== MICALL1 (MICAL-like 1), Sus scrofa [ENSSSCP00000000122] ==

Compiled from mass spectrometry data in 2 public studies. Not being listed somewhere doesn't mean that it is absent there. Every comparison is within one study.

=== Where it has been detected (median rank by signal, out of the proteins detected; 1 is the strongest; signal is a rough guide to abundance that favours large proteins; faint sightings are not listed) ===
* left ventricle [no. 2100 of 5000 (1 study)]
* right ventricle [no. 2200 of 5000 (1 study)]
* right atrium [no. 2600 of 5200 (1 study)]
* left atrium [no. 2600 of 5200 (1 study)]
* pancreatic ductal organoids [no. 3900 of 8300 (1 study)]